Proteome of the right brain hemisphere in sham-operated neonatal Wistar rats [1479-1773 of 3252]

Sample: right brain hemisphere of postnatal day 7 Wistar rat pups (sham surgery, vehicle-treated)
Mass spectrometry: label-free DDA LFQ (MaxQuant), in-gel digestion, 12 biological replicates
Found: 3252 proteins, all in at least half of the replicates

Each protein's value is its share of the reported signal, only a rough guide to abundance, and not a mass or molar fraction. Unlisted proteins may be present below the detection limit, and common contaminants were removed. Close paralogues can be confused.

XP_038959401.1 (soluble lamin-associated protein of 75 kDa isoform X2): 72 ppm; XP_038954733.1 (brefeldin A-inhibited guanine nucleotide-exchange protein 3 isoform X2): 72 ppm; NP_001020903.1 (nucleolar protein 56): 72 ppm; Blvra: 72 ppm; Vps50: 72 ppm; Asns: 72 ppm; XP_038944576.1 (kalirin isoform X11): 72 ppm; XP_006254737.1 (transcription elongation regulator 1 isoform X3): 71 ppm; XP_038941049.1 (ras GTPase-activating protein-binding protein 1 isoform X1): 71 ppm; Eif5b: 71 ppm; Taok1: 71 ppm; Rps15a: 71 ppm; Scn2a: 71 ppm; Ttr: 71 ppm; Gnl1: 71 ppm; XP_006232932.1 (tudor and KH domain-containing protein isoform X1): 71 ppm; XP_038954552.1 (calcium uniporter protein, mitochondrial isoform X1): 71 ppm; XP_008763183.1 (serine/threonine-protein phosphatase 2A 56 kDa regulatory subunit gamma isoform isoform X4): 71 ppm; Tmx2: 71 ppm; Negr1: 71 ppm; NP_001100599.1 (COP9 signalosome complex subunit 6): 70 ppm; XP_006241582.1 (protein LYRIC isoform X1): 70 ppm; Camsap2: 70 ppm; XP_003751372.1 (ubiquitin-conjugating enzyme E2 variant 1): 70 ppm; Atp5mg: 70 ppm; Tollip: 70 ppm.
Rbbp7: 70 ppm; XP_038968193.1 (disheveled-associated activator of morphogenesis 1 isoform X2): 70 ppm; Stxbp5: 70 ppm; Mest: 69 ppm; NP_001020869.1 (splicing factor 3A subunit 3): 69 ppm; Scarb2: 69 ppm; Aacs: 69 ppm; Rplp2: 69 ppm; Maob: 69 ppm; Mccc2: 69 ppm; XP_006256513.1 (GTP-binding protein SAR1a isoform X1): 69 ppm; XP_038953477.1 (CCR4-NOT transcription complex subunit 1 isoform X8): 69 ppm; XP_038949610.1 (guanine nucleotide-binding protein G(I)/G(S)/G(O) subunit gamma-2 isoform X1): 69 ppm; XP_006235483.2 (ral GTPase-activating protein subunit beta isoform X8): 69 ppm; XP_006249342.1 (protein NipSnap homolog 2 isoform X1): 69 ppm; XP_006243050.1 (neural cell adhesion molecule 1 isoform X6): 69 ppm; Coro7: 69 ppm; XP_006246020.1 (C-Jun-amino-terminal kinase-interacting protein 3 isoform X7): 69 ppm; Homer1: 68 ppm; Akr7a2: 68 ppm; XP_038958025.1 (bifunctional 3-phosphoadenosine 5-phosphosulfate synthase 1 isoform X1): 68 ppm; NP_001128010.1 (seizure 6-like protein precursor): 68 ppm; Cpt1a: 68 ppm; NP_942037.2 (electron transfer flavoprotein-ubiquinone oxidoreductase, mitochondrial precursor): 68 ppm; Ca1: 68 ppm; Nit2: 68 ppm.
NP_001100758.1 (filamin-B): 68 ppm; NP_001020803.2 (RNA-binding protein EWS): 68 ppm; Sacm1l: 68 ppm; Vac14: 68 ppm; Hnrnph2: 68 ppm; NP_001102404.1 (metallo-beta-lactamase domain-containing protein 2): 68 ppm; Nf1: 67 ppm; Ddt: 67 ppm; XP_017456057.1 (disco-interacting protein 2 homolog C isoform X6): 67 ppm; Man2c1: 67 ppm; XP_038947687.1 (NAC-alpha domain-containing protein 1 isoform X1): 67 ppm, found in 10 of 12; XP_006247659.1 (ATP-dependent RNA helicase DDX42 isoform X1): 67 ppm; XP_006231897.1 (transcription factor BTF3 isoform X1): 67 ppm, found in 11 of 12; Fnbp1l: 67 ppm; Nit1: 67 ppm; XP_038948855.1 (capping protein inhibiting regulator of actin dynamics isoform X4): 67 ppm; Elavl1: 67 ppm; Lin7c: 67 ppm; Rab3c: 67 ppm; XP_038966102.1 (receptor-type tyrosine-protein phosphatase F isoform X20): 67 ppm; NP_001128336.1 (AFG3-like protein 2): 67 ppm; Hcfc1: 67 ppm; XP_038952607.1 (E3 ubiquitin-protein ligase NEDD4-like isoform X8): 67 ppm; XP_038947459.1 (nudC domain-containing protein 3 isoform X1): 66 ppm; XP_038936664.1 (calcium-transporting ATPase type 2C member 1 isoform X6): 66 ppm; Rps26: 66 ppm.
XP_038936028.1 (plexin-C1 isoform X2): 66 ppm; Map7d1: 66 ppm; Slc16a1: 65 ppm; NP_001129367.1 (WD repeat-containing protein 48): 65 ppm; Mapk10: 65 ppm; Uba5: 65 ppm; Wdr77: 65 ppm; Tm9sf4: 65 ppm; Clic4: 65 ppm; XP_008768496.1 (huntingtin isoform X4): 65 ppm; Nup85: 65 ppm, found in 10 of 12; Sfxn5: 65 ppm; Camkk2: 65 ppm; Stau2: 65 ppm; XP_038935330.1 (DAZ-associated protein 1 isoform X4): 64 ppm; Hapln1: 64 ppm; XP_006231475.1 (transmembrane 9 superfamily member 3): 64 ppm; XP_038960460.1 (eukaryotic translation initiation factor 3 subunit M isoform X1): 64 ppm; Carm1: 64 ppm; NP_001164010.1 (dolichyl-diphosphooligosaccharide--protein glycosyltransferase subunit STT3B): 64 ppm; Psme2: 64 ppm; Rpl35: 64 ppm, found in 9 of 12; Gabrb3: 64 ppm; NP_001099549.2 (manganese-transporting ATPase 13A1): 64 ppm; Hdgfl3: 63 ppm; Skp1: 63 ppm.
Lamp1: 63 ppm; NP_997655.1 (V-type proton ATPase subunit G 2): 63 ppm; NP_001101664.1 (serine/threonine-protein kinase OSR1): 63 ppm; Cyb5b: 63 ppm, found in 11 of 12; XP_006247209.1 (C-Jun-amino-terminal kinase-interacting protein 4 isoform X8): 63 ppm; Vps29: 63 ppm; NP_071980.2 (calumenin isoform a precursor): 63 ppm; NP_001102342.1 (charged multivesicular body protein 7): 63 ppm; XP_038943055.1 (endoplasmic reticulum-Golgi intermediate compartment protein 1 isoform X3): 63 ppm; Srsf5: 63 ppm, found in 9 of 12; XP_008770756.1 (ATP-dependent RNA helicase DDX19B isoform X1): 63 ppm; NP_001103449.1 (ras-related protein Rab-1B): 63 ppm; NP_001120927.1 (GDP-L-fucose synthase isoform a): 62 ppm; NP_775462.2 (60S ribosomal protein L13a): 62 ppm; NP_476552.2 (tyrosine-protein phosphatase non-receptor type 23): 62 ppm; XP_008765229.2 (mitogen-activated protein kinase kinase kinase kinase 4 isoform X11): 62 ppm, found in 11 of 12; XP_038946162.1 (serine/threonine-protein kinase MRCK alpha isoform X1): 62 ppm; NP_001101012.2 (ubiquitin carboxyl-terminal hydrolase 47): 62 ppm; Arfgef1: 62 ppm; H2ac18: 62 ppm, found in 9 of 12; Acot1: 62 ppm; NP_001121022.1 (sorting nexin-4): 62 ppm; Ptbp1: 61 ppm; XP_038945310.1 (protein tweety homolog 3 isoform X4): 61 ppm; XP_017446500.1 (guanylate cyclase soluble subunit alpha-1 isoform X1): 61 ppm; XP_342312.7 (striatin-interacting protein 1): 61 ppm.
XP_017449931.1 (E3 ubiquitin-protein ligase HECTD1 isoform X5): 61 ppm; XP_003750818.2 (RNA-binding protein 25): 61 ppm; NP_001161137.2 (ATP-dependent RNA helicase DDX3Y): 61 ppm; Rnmt: 61 ppm; XP_038962374.1 (integrin alpha-V isoform X2): 60 ppm; NP_001100683.1 (ubiquitin-like modifier-activating enzyme 6): 60 ppm; Ppm1b: 60 ppm; Rabep1: 60 ppm; Naga: 60 ppm; XP_038951719.1 (FERM domain-containing protein 4A isoform X6): 60 ppm; NP_001101489.1 (ankyrin repeat and MYND domain-containing protein 2): 60 ppm; Agfg1: 60 ppm; XP_006246545.1 (guanylate kinase isoform X2): 60 ppm; XP_008759001.1 (polyadenylate-binding protein-interacting protein 1 isoform X2): 59 ppm; XP_038934733.1 (lymphocyte antigen 6 complex, locus H isoform X2): 59 ppm; Gtf2i: 59 ppm; Necab2: 59 ppm; Pigs: 59 ppm; Dnajb11: 59 ppm; Cplx2: 58 ppm, found in 11 of 12; Uchl3: 58 ppm; NP_036770.1 (glycogen phosphorylase, muscle form): 58 ppm; XP_038943650.1 (rho GTPase-activating protein 23 isoform X6): 58 ppm; Arfgap1: 58 ppm; Pycr3: 58 ppm, found in 10 of 12; XP_006229163.1 (U1 small nuclear ribonucleoprotein 70 kDa isoform X1): 58 ppm.
NP_001102541.1 (ADP-ribosylation factor-like protein 8A): 58 ppm; Sh2b1: 58 ppm, found in 9 of 12; Eif4e: 58 ppm; NP_001102397.1 (oxysterol-binding protein 1): 58 ppm; Plxna3: 58 ppm; Stk39: 58 ppm; Faah: 57 ppm; NP_001020866.1 (COP9 signalosome complex subunit 5): 57 ppm; Vps4a: 57 ppm; XP_006235393.1 (RNA-binding protein 39 isoform X1): 57 ppm; Atp5mf: 57 ppm; Iah1: 57 ppm; XP_038964650.1 (rab11 family-interacting protein 5 isoform X1): 57 ppm; NP_446313.1 (tenascin precursor): 57 ppm; NP_001292142.1 (clustered mitochondria protein homolog): 57 ppm; Gpc1: 57 ppm; Pea15: 57 ppm; Th: 57 ppm, found in 10 of 12; XP_008758996.1 (NAD(P) transhydrogenase, mitochondrial isoform X2): 57 ppm; NP_036828.2 (T-kininogen 1 precursor): 56 ppm; Tm9sf2: 56 ppm; Ppp6c: 56 ppm; NP_001102391.1 (TBC1 domain family member 10B): 56 ppm; Gclc: 56 ppm; XP_006230372.1 (nucleolysin TIAR isoform X1): 56 ppm; NP_001178745.2 (constitutive coactivator of PPAR-gamma-like protein 1): 56 ppm.
Nherf1: 56 ppm; XP_006232116.1 (zinc finger RNA-binding protein isoform X2): 56 ppm; Shoc2: 56 ppm; Fbxl16: 56 ppm; Arf1: 56 ppm; NP_001101054.1 (ran-binding protein 6): 56 ppm; NP_001258135.1 (ubiquitin carboxyl-terminal hydrolase 24): 56 ppm; Tbca: 55 ppm; Atad1: 55 ppm; Aldh3a2: 55 ppm; Gabbr2: 55 ppm; XP_006242999.1 (vacuolar protein sorting-associated protein 11 homolog isoform X1): 55 ppm; NP_001102251.1 (mannose-1-phosphate guanyltransferase beta): 55 ppm; Bcas1: 55 ppm, found in 9 of 12; NP_001099434.1 (kinesin-associated protein 3): 55 ppm; Nt5dc2: 55 ppm; Pbxip1: 55 ppm; Smpd3: 55 ppm; Sirt5: 55 ppm; NP_001033684.1 (dnaJ homolog subfamily A member 3, mitochondrial isoform 1): 55 ppm; Evl: 55 ppm; Dhcr7: 55 ppm; Hdgf: 54 ppm; Slc17a6: 54 ppm; Cc2d1a: 54 ppm; NP_001094011.1 (RNA-binding protein Nova-1): 54 ppm.
Gsta4: 54 ppm; Ripor2/Ftl1: 54 ppm; Rpl31: 54 ppm, found in 9 of 12; XP_038936509.1 (NADH dehydrogenase [ubiquinone] 1 alpha subcomplex subunit 13-like): 54 ppm; XP_038946081.1 (ataxin-2 isoform X12): 54 ppm; Cttnbp2: 54 ppm; Ncald: 54 ppm; Ndufa5: 54 ppm; XP_008764647.1 (unconventional myosin-VI isoform X3): 54 ppm; XP_006251692.1 (AP-3 complex subunit mu-1 isoform X1): 54 ppm; Dlg1: 53 ppm; XP_006236383.1 (LUC7-like 2 pre-mRNA splicing factor isoform X4): 53 ppm, found in 11 of 12; Mast1: 53 ppm; Pfdn2: 53 ppm; Agps: 53 ppm; XP_006235661.1 (engulfment and cell motility protein 2 isoform X1): 53 ppm; NP_001292164.1 (lamin-B2): 53 ppm; Lypla2: 53 ppm; XP_008762510.1 (mitofusin-2 isoform X1): 53 ppm; NP_001102268.2 (ras-associated and pleckstrin homology domains-containing protein 1): 53 ppm; Csnk1d: 53 ppm; XP_006228857.1 (cytochrome c oxidase subunit 6B1 isoform X1): 53 ppm; XP_006236926.1 (selenocysteine-specific elongation factor isoform X1): 53 ppm; Serpine2: 53 ppm; Rab3gap2: 53 ppm; Mapk8: 52 ppm.
Pgp: 52 ppm; XP_038937532.1 (plexin-B1 isoform X1): 52 ppm; Cdv3: 52 ppm; Vgf: 52 ppm; Tsnax: 52 ppm; Apc: 52 ppm; XP_038937785.1 (rho guanine nucleotide exchange factor 12 isoform X2): 52 ppm; Sort1: 52 ppm; NP_001128014.1 (prenylcysteine oxidase-like precursor): 52 ppm; XP_038957426.1 (nesprin-1 isoform X6): 52 ppm, found in 10 of 12; NP_001094220.1 (succinyl-CoA ligase): 52 ppm; Lcmt1: 52 ppm; Numbl: 51 ppm; NP_001102246.2 (dnaJ homolog subfamily C member 13): 51 ppm; Prrt2: 51 ppm, found in 10 of 12; NP_598199.2 (A-kinase anchor protein 5): 51 ppm, found in 10 of 12; Naxe: 51 ppm; XP_006234447.1 (endoplasmic reticulum junction formation protein lunapark isoform X3): 51 ppm, found in 11 of 12; NP_434684.1 (fibrinogen alpha chain isoform 2 precursor): 51 ppm; Crkl: 51 ppm; NP_001013254.1 (ribonucleoside-diphosphate reductase large subunit): 51 ppm; Syt3: 51 ppm, found in 11 of 12; Rps23: 51 ppm; XP_006256246.1 (mitochondrial carrier homolog 1 isoform X1): 51 ppm; Capza1: 51 ppm; Aifm1: 51 ppm.
XP_001077030.1 (coiled-coil domain-containing protein 6): 51 ppm; Faf2: 51 ppm; Thy1: 51 ppm; XP_038958074.1 (transportin-1 isoform X2): 51 ppm; Lgi1: 51 ppm; Eif2b3: 50 ppm, found in 11 of 12; Sh3bgrl3: 50 ppm, found in 9 of 12; Rhot2: 50 ppm, found in 10 of 12; XP_038964247.1 (cytosolic 10-formyltetrahydrofolate dehydrogenase isoform X1): 50 ppm; NP_001165630.1 (DIS3-like exonuclease 2 isoform 2): 50 ppm; XP_006232205.2 (tumor protein D52 isoform X8): 50 ppm; Agrn: 50 ppm; Clu: 50 ppm; XP_038969285.1 (nuclear mitotic apparatus protein 1 isoform X4): 50 ppm; NP_001101263.1 (acetyl-coenzyme A synthetase, cytoplasmic): 50 ppm; XP_038934057.1 (dedicator of cytokinesis protein 4 isoform X5): 50 ppm; XP_038936600.1 (dystroglycan isoform X1): 50 ppm; NP_001100455.1 (synaptogyrin-3): 50 ppm; XP_038968081.1 (echinoderm microtubule-associated protein-like 4 isoform X6): 50 ppm; NP_001100879.1 (casein kinase II subunit alpha): 50 ppm; NP_001100045.1 (SRSF protein kinase 2): 50 ppm, found in 10 of 12; Acp1: 50 ppm; Ccdc22: 50 ppm; NP_059002.2 (enoyl-CoA delta isomerase 1, mitochondrial precursor): 50 ppm; Ociad1: 49 ppm; XP_038943135.1 (la-related protein 1 isoform X3): 49 ppm, found in 11 of 12.
Syngr1: 49 ppm; Sqstm1: 49 ppm; Ripor1: 49 ppm; XP_038945834.1 (proline-rich protein 36): 49 ppm, found in 10 of 12; Zwint: 49 ppm, found in 10 of 12; Hspa13: 49 ppm; XP_006227708.1 (vacuolar protein sorting-associated protein VTA1 homolog isoform X1): 49 ppm; Sult4a1: 49 ppm; NP_001094450.2 (ephrin-B3 precursor): 49 ppm.